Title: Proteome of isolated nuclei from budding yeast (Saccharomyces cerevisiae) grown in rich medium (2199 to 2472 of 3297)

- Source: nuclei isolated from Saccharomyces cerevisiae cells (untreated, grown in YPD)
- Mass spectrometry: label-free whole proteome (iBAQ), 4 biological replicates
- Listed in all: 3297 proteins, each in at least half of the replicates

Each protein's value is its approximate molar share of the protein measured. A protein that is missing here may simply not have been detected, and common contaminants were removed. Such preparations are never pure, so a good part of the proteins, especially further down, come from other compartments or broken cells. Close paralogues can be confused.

gene	description	share (ppm)	known location
LRS4	Monopolin complex subunit LRS4	16	nucleus and nucleolus
ARP6	Actin-like protein ARP6	16	cytoplasm and nucleus
RBD2	Rhomboid-type serine protease 2	16	Golgi
SPC29	Spindle pole component 29	16	nucleus and cytoplasm
RPM2	Ribonuclease P protein component, mitochondrial	16	mitochondrion
MDV1	Mitochondrial division protein 1	16	mitochondrion
SDS24	Protein SDS24	16	cytoplasm
ATG17	Autophagy-related protein 17	16	cytoplasm and preautophagosomal structure membrane
PHO4	Phosphate system positive regulatory protein PHO4	16	cytoplasm and nucleus
GIS4	Protein GIS4	16	cytoplasm
SUV3	ATP-dependent RNA helicase SUV3, mitochondrial	16	mitochondrion
APE1	Vacuolar aminopeptidase 1	16	vacuole
DIG1	Down-regulator of invasive growth 1	16	nucleus
ABZ1	Aminodeoxychorismate synthase	16	cytoplasm
SDO1	Ribosome maturation protein SDO1	16	cytoplasm and nucleus
GEP4	Phosphatidylglycerophosphatase GEP4, mitochondrial	16	mitochondrion
GCD1	Translation initiation factor eIF2B subunit gamma	16	cytoplasm and cytosol
PSR1	Phosphatase PSR1	16	cell membrane
YJR011C	Uncharacterized protein YJR011C	16	
YBR230W-A	Uncharacterized protein YBR230W-A	16	
MBP1	Transcription factor MBP1	16	nucleus
YMR124W	Uncharacterized protein YMR124W	16	
TDA11	Topoisomerase I damage affected protein 11	16	cytoplasm
HPR1	THO complex subunit HPR1	16	nucleus
AIR1	Protein AIR1	16	cytoplasm and nucleus
MSN1	Protein MSN1	16	nucleus
UBC12	NEDD8-conjugating enzyme UBC12	16	
MOB2	CBK1 kinase activator protein MOB2	16	nucleus and cytoplasm
FAT1	Very long-chain fatty acid transport protein	16	lipid droplet and cell membrane
DBP6	ATP-dependent RNA helicase DBP6	15	nucleus and nucleolus
NUP170	Nucleoporin NUP170	15	nucleus and nuclear pore complex
IST1	Vacuolar protein sorting-associated protein IST1	15	cytoplasm and endosome
DIN7	DNA damage-inducible protein DIN7	15	nucleus
LSO2	Protein LSO2	15	nucleus and cytoplasm
TFC8	Transcription factor tau 60 kDa subunit	15	nucleus
HRK1	Serine/threonine-protein kinase HRK1	15	cytoplasm
DAP1	Damage response protein 1	15	
PDR15	ATP-dependent permease PDR15	15	membrane
AGE2	ADP-ribosylation factor GTPase-activating protein effector protein 2	15	cytoplasm and Golgi
CTF18	Chromosome transmission fidelity protein 18	15	nucleus
DPH6	Diphthine--ammonia ligase	15	cytoplasm
EFR3	Protein EFR3	15	
TRS33	Trafficking protein particle complex subunit 33	15	Golgi and endoplasmic reticulum
PKH3	Serine/threonine-protein kinase PKH3	15	
MRX10	MIOREX complex component 10	15	mitochondrion
STE23	A-factor-processing enzyme	15	membrane
VPS60	Vacuolar protein-sorting-associated protein 60	15	endosome membrane and vacuole
PRP19	Pre-mRNA-processing factor 19	15	nucleus
PFF1	Vacuolar membrane protease	15	vacuole
SEC16	COPII coat assembly protein SEC16	15	endoplasmic reticulum
LOT5	Protein LOT5	15	cytoplasm and nucleus
YIP1	Protein transport protein YIP1	15	endoplasmic reticulum and Golgi
YNR034W-A	Uncharacterized protein YNR034W-A	15	cytoplasm
PRP5	Pre-mRNA-processing ATP-dependent RNA helicase PRP5	15	nucleus
PEX13	Peroxisomal membrane protein PEX13	15	peroxisome
MED8	Mediator of RNA polymerase II transcription subunit 8	15	nucleus
MAK11	Protein MAK11	15	nucleus and nucleolus
THO2	THO complex subunit 2	15	nucleus
IRC22	Increased recombination centers protein 22	15	endoplasmic reticulum
UBX7	UBX domain-containing protein 7	14	endoplasmic reticulum
PAR32	Protein PAR32	14	cytoplasm
DNF2	Phospholipid-transporting ATPase DNF2	14	cell membrane
MRN1	RNA-binding protein MRN1	14	cytoplasm
ARG2	Amino-acid acetyltransferase, mitochondrial	14	mitochondrion
PPH22	Serine/threonine-protein phosphatase PP2A-2 catalytic subunit	14	
HXT14	Hexose transporter HXT14	14	membrane
STF2	ATPase-stabilizing factor 15 kDa protein	14	mitochondrion and cytoplasm
GUT2	Glycerol-3-phosphate dehydrogenase, mitochondrial	14	mitochondrion
POL1	DNA polymerase alpha catalytic subunit A	14	nucleus
ELP3	Elongator complex protein 3	14	cytoplasm and nucleus
ALG5	Dolichyl-phosphate beta-glucosyltransferase	14	endoplasmic reticulum
YBR062C	Uncharacterized RING finger protein YBR062C	14	
WHI2	Growth regulation protein	14	
ARG1	Argininosuccinate synthase	14	cytoplasm
AKR1	Palmitoyltransferase AKR1	14	early endosome membrane and Golgi
DPP1	Diacylglycerol pyrophosphate phosphatase 1	14	vacuole
OST6	Dolichyl-diphosphooligosaccharide--protein glycosyltransferase subunit OST6	14	endoplasmic reticulum
DNF3	Probable phospholipid-transporting ATPase DNF3	14	Golgi and endosome membrane
URB2	Nucleolar pre-ribosomal-associated protein 2	14	nucleus and nucleolus
YOS9	Protein OS-9 homolog	14	endoplasmic reticulum
RAD33	DNA repair protein RAD33	14	nucleus
BEM3	GTPase-activating protein BEM3	14	cytoplasm
PST1	Cell wall mannoprotein PST1	14	cell membrane and secreted
ACF4	Assembly-complementing factor 4	14	
STU2	Protein STU2	14	cytoplasm and cytoskeleton
UFD4	Ubiquitin fusion degradation protein 4	14	
MRPS9	Small ribosomal subunit protein uS9m	14	mitochondrion
RBL2	Tubulin-specific chaperone A	14	cytoplasm and cytoskeleton
SFK1	Protein SFK1	14	cell membrane
TAP42	Type 2A phosphatase-associated protein 42	14	
MUM2	Protein MUM2	14	cytoplasm and nucleus
NVJ2	Nucleus-vacuole junction protein 2	14	endoplasmic reticulum and nucleus
BAP2	Leu/Val/Ile amino-acid permease	14	cell membrane
ADE13	Adenylosuccinate lyase	14	
VAR1	Small ribosomal subunit protein uS3m	14	mitochondrion
NUP192	Nucleoporin NUP192	14	nucleus and nuclear pore complex
RBG2	Ribosome-interacting GTPase 2	14	cytoplasm
PPN2	Zinc-dependent endopolyphosphatase	14	vacuole
MPS2	Monopolar spindle protein 2	14	nucleus and cytoplasm
LST8	Target of rapamycin complex subunit LST8	14	cell membrane and vacuole
FOL1	Folic acid synthesis protein FOL1	14	mitochondrion
CCC1	Protein CCC1	14	Golgi and vacuole
DPH2	2-(3-amino-3-carboxypropyl)histidine synthase subunit 2	14	cytoplasm
POM33	Pore membrane protein of 33 kDa	14	endoplasmic reticulum and nucleus
CTR9	RNA polymerase-associated protein CTR9	14	nucleus and nucleoplasm
ARC35	Actin-related protein 2/3 complex subunit 2	14	cytoplasm and cytoskeleton
TFC6	Transcription factor tau 91 kDa subunit	14	nucleus
ELP6	Elongator complex protein 6	14	cytoplasm and nucleus
SEN34	tRNA-splicing endonuclease subunit SEN34	13	nucleus and endomembrane system
YAP1	AP-1-like transcription factor YAP1	13	nucleus and cytoplasm
ORC5	Origin recognition complex subunit 5	13	nucleus
GCN4	General control transcription factor GCN4	13	nucleus
PTC1	Protein phosphatase 2C homolog 1	13	peroxisome
TRS31	Trafficking protein particle complex subunit 31	13	Golgi and endoplasmic reticulum
CDC8	Thymidylate kinase	13	
PMT3	Dolichyl-phosphate-mannose--protein mannosyltransferase 3	13	endoplasmic reticulum
MOT3	Transcriptional activator/repressor MOT3	13	nucleus
SHB17	Sedoheptulose 1,7-bisphosphatase	13	cytoplasm and nucleus
PSY4	Serine/threonine-protein phosphatase 4 regulatory subunit 2	13	nucleus
HER2	Glutamyl-tRNA(Gln) amidotransferase subunit A, mitochondrial	13	mitochondrion
FYV7	rRNA-processing protein FYV7	13	nucleus and nucleolus
SNT1	Probable DNA-binding protein SNT1	13	nucleus
EPT1	Choline/ethanolaminephosphotransferase 1	13	Golgi
MED2	Mediator of RNA polymerase II transcription subunit 2	13	nucleus
HBS1	Elongation factor 1 alpha-like protein	13	cytoplasm
MET13	Methylenetetrahydrofolate reductase 2	13	
YBL081W	Uncharacterized protein YBL081W	13	
CYC2	Cytochrome c mitochondrial import factor CYC2	13	mitochondrion
PPX1	Polyphosphatase	13	
PLB1	Lysophospholipase 1	13	cell membrane
TMA16	Translation machinery-associated protein 16	13	nucleus
YRB2	Ran-specific GTPase-activating protein 2	13	nucleus
POG1	Transcriptional activator POG1	13	nucleus
SIT4	Serine/threonine-protein phosphatase PP1-1	13	cytoplasm
PHO23	Transcriptional regulatory protein PHO23	13	nucleus
DIM1	Dimethyladenosine transferase	13	cytoplasm and nucleus
UTP30	Ribosome biogenesis protein UTP30	13	nucleus and nucleolus
BBP1	Spindle pole component BBP1	13	cytoplasm and cytoskeleton
NRK1	Nicotinamide riboside kinase	13	
GPI13	GPI ethanolamine phosphate transferase 3	13	endoplasmic reticulum
PCF11	Protein PCF11	12	nucleus
LAS21	GPI ethanolamine phosphate transferase 2	12	endoplasmic reticulum
COT1	Vacuolar zinc transporter COT1	12	vacuole
YGL039W	Putative uncharacterized oxidoreductase YGL039W	12	
DAM1	DASH complex subunit DAM1	12	nucleus and cytoplasm
PET191	Mitochondrial protein PET191	12	mitochondrion
SEC20	Protein transport protein SEC20	12	endoplasmic reticulum
YBR242W	5'-deoxynucleotidase YBR242W	12	
PET54	Protein PET54	12	mitochondrion
NET1	Nucleolar protein NET1	12	nucleus and nucleolus
NTH1	Cytosolic neutral trehalase	12	cytoplasm
RSC30	Chromatin structure-remodeling complex protein RSC30	12	nucleus
ORC4	Origin recognition complex subunit 4	12	nucleus
AVT3	Vacuolar amino acid transporter 3	12	vacuole
YHR122W	MIP18 family protein YHR122W	12	
SNX3	Sorting nexin-3	12	cytoplasm and Golgi
VID22	Vacuolar import and degradation protein 22	12	cell membrane and nucleus
STE50	Protein STE50	12	
NAM7	ATP-dependent helicase NAM7	12	cytoplasm
MRS1	Mitochondrial RNA-splicing protein MRS1	12	mitochondrion
YLR283W	Uncharacterized protein YLR283W, mitochondrial	12	mitochondrion
CBP2	Cytochrome B pre-mRNA-processing protein 2	12	mitochondrion
SPA2	Protein SPA2	12	cell tip
ALG1	Chitobiosyldiphosphodolichol beta-mannosyltransferase	12	endoplasmic reticulum
CAT5	5-demethoxyubiquinone hydroxylase, mitochondrial	12	mitochondrion
NUP60	Nucleoporin NUP60	12	nucleus and nuclear pore complex
SWS2	Small ribosomal subunit protein uS13m	12	mitochondrion
MHF2	Inner kinetochore subunit MHF2	12	
UTP23	rRNA-processing protein UTP23	12	mitochondrion and nucleus
FUS3	Mitogen-activated protein kinase FUS3	12	nucleus and cytoplasm
LAP3	Cysteine proteinase 1, mitochondrial	12	cytoplasm and mitochondrion
CPR4	Peptidyl-prolyl cis-trans isomerase CPR4	12	membrane
YGR017W	Uncharacterized protein YGR017W	12	
SWT1	Transcriptional protein SWT1	12	nucleus
PAL1	Protein PAL1	12	cell membrane
NRP1	Putative RNA-binding protein involved in heterochromatin assembly	12	chromosome and nucleus
SLT2	Mitogen-activated protein kinase SLT2/MPK1	12	
SWC7	SWR1-complex protein 7	12	nucleus
DBF20	Serine/threonine-protein kinase DBF20	11	
CBF2	Centromere DNA-binding protein complex CBF3 subunit A	11	nucleus and chromosome
CPR8	Peptidyl-prolyl cis-trans isomerase CYP8	11	
ADD37	Alpha1-proteinase inhibitor-degradation deficient protein 37	11	cytoplasm
HSE1	Class E vacuolar protein-sorting machinery protein HSE1	11	endosome membrane
CSG2	Mannosyl phosphorylinositol ceramide synthase regulatory protein CSG2	11	endoplasmic reticulum
RBS1	RNA-binding suppressor of PAS kinase protein 1	11	cytoplasm
SSD1	Protein SSD1	11	
YCG1	Condensin complex subunit 3	11	nucleus and cytoplasm
HRT1	RING-box protein HRT1	11	cytoplasm and nucleus
MMM1	Maintenance of mitochondrial morphology protein 1	11	endoplasmic reticulum
KEL3	Kelch repeat-containing protein 3	11	
INP53	Polyphosphatidylinositol phosphatase INP53	11	cytoplasm
EAF5	Chromatin modification-related protein EAF5	11	nucleus
SQS1	Protein SQS1	11	cytoplasm and nucleus
DMA2	E3 ubiquitin-protein ligase DMA2	11	cytoplasm
BUD14	Bud site selection protein 14	11	
URB1	Nucleolar pre-ribosomal-associated protein 1	11	nucleus and nucleolus
ECM14	Inactive metallocarboxypeptidase ECM14	11	vacuole and secreted
SPP1	COMPASS component SPP1	11	nucleus
RQC2	Ribosome quality control complex subunit 2	11	cytoplasm
AGC1	Mitochondrial aspartate-glutamate transporter AGC1	11	mitochondrion
JJJ2	J protein JJJ2	11	cytoplasm and nucleus
FPS1	Glycerol uptake/efflux facilitator protein	11	membrane
SIA1	Protein SIA1	11	
CSL4	Exosome complex component CSL4	11	cytoplasm and nucleus
TAZ1	Tafazzin	11	mitochondrion
ATG19	Autophagy-related protein 19	11	preautophagosomal structure membrane
ERG8	Phosphomevalonate kinase	11	cytoplasm
SKY1	Serine/threonine-protein kinase SKY1	11	
CST6	ATF/CREB activator 2	11	nucleus
STR3	Cystathionine beta-lyase	11	cytoplasm and nucleus
CEM1	3-oxoacyl-[acyl-carrier-protein] synthase homolog	11	mitochondrion
PSF2	DNA replication complex GINS protein PSF2	11	nucleus
POF1	Nicotinamide mononucleotide adenylyltransferase	11	cytoplasm and nucleus
RGA2	Rho-type GTPase-activating protein 2	11	
PET8	Putative mitochondrial carrier protein PET8	11	mitochondrion
GCR1	Glycolytic genes transcriptional activator GCR1	11	nucleus
YMR102C	WD repeat-containing protein YMR102C	11	
HIF1	HAT1-interacting factor 1	11	nucleus
YDR248C	Probable gluconokinase	11	cytoplasm
IRR1	Cohesin subunit SCC3	11	nucleus and chromosome
COQ2	4-hydroxybenzoate polyprenyltransferase, mitochondrial	11	mitochondrion
CLB1	G2/mitotic-specific cyclin-1	11	
NOB1	20S-pre-rRNA D-site endonuclease NOB1	11	cytoplasm and nucleus
HRI1	Protein HRI1	11	cytoplasm and nucleus
YCK1	Casein kinase I homolog 1	10	cell membrane and mitochondrion
YPR089W	Dilute domain-containing protein YPR089W	10	Golgi
MET3	Sulfate adenylyltransferase	10	cytoplasm
TFB2	General transcription and DNA repair factor IIH subunit TFB2	10	nucleus
PHO3/PHO12/PHO11/…	Constitutive acid phosphatase	10	
ARI1	NADPH-dependent aldehyde reductase ARI1	10	cytoplasm and nucleus
DIP5	Dicarboxylic amino acid permease	10	membrane
YIL108W	Putative zinc metalloproteinase YIL108W	10	cytoplasm
CCE1	Cruciform cutting endonuclease 1, mitochondrial	10	mitochondrion
GOR1	Glyoxylate reductase 1	10	cytoplasm and nucleus
BNA3	Probable kynurenine--oxoglutarate transaminase BNA3	10	cytoplasm and mitochondrion
HEM25	Mitochondrial glycine transporter	10	mitochondrion
NOP8	60S ribosome subunit biogenesis protein NOP8	10	nucleus and nucleolus
ATF2	Alcohol O-acetyltransferase 2	10	lipid droplet and endoplasmic reticulum
PRS2	Ribose-phosphate pyrophosphokinase 2	10	cytoplasm
ABZ2	Aminodeoxychorismate lyase	10	cytoplasm
YHR045W	Putative uncharacterized protein YHR045W	10	membrane
LDB7	Chromatin structure-remodeling complex protein RSC14	10	nucleus
GAB1	GPI transamidase component GAB1	10	endoplasmic reticulum
URA3	Orotidine 5'-phosphate decarboxylase	10	
YNL115C	Uncharacterized vacuolar membrane protein YNL115C	10	vacuole
DOS2	Protein DOS2	10	
CUZ1	CDC48-associated ubiquitin-like/zinc finger protein 1	10	cytoplasm and nucleus
MSS18	Protein MSS18	10	mitochondrion
IMP2'	Sugar utilization regulatory protein IMP2	10	
AFG2	ATPase family gene 2 protein	10	cytoplasm
GPA2	Guanine nucleotide-binding protein alpha-2 subunit	9.9	cell membrane
HDA2	HDA1 complex subunit 2	9.8	nucleus
SVL3	Styryl dye vacuolar localization protein 3	9.8	cytoplasm and bud
AIM7	Protein AIM7	9.8	cytoplasm and nucleus
BI4/COB	Intron-encoded RNA maturase bI4	9.8	mitochondrion
PIF1	ATP-dependent DNA helicase PIF1	9.8	nucleus and nucleolus
TRM3	tRNA (guanosine(18)-2'-O)-methyltransferase	9.8	cytoplasm
YEL1	Guanine-nucleotide exchange factor YEL1	9.8	cytoplasm and cell membrane
LAG1	Ceramide synthase LAG1	9.8	endoplasmic reticulum
FKH2	Fork head protein homolog 2	9.7	nucleus and cytoplasm
MRF1	Peptide chain release factor 1, mitochondrial	9.7	mitochondrion
DPB11	DNA replication regulator DPB11	9.7	nucleus
RAD51	DNA repair protein RAD51	9.7	nucleus and chromosome
MIX23	Mitochondrial intermembrane space cysteine motif-containing protein MIX23	9.6	mitochondrion
RRN5	RNA polymerase I-specific transcription initiation factor RRN5	9.6	nucleus and nucleolus
OCT1	Mitochondrial intermediate peptidase	9.6	mitochondrion
URA8	CTP synthase 2	9.6	cytoplasm
TPS2	Trehalose-phosphatase	9.5	cytoplasm
MED6	Mediator of RNA polymerase II transcription subunit 6	9.5	nucleus
TPO3	Polyamine transporter 3	9.5	cell membrane
PPH3	Serine/threonine-protein phosphatase 4 catalytic subunit	9.5	cytoplasm and nucleus
JSN1	Protein JSN1	9.5	
REF2	RNA end formation protein 2	9.5	nucleus
GAP1	General amino-acid permease GAP1	9.5	cell membrane and endoplasmic reticulum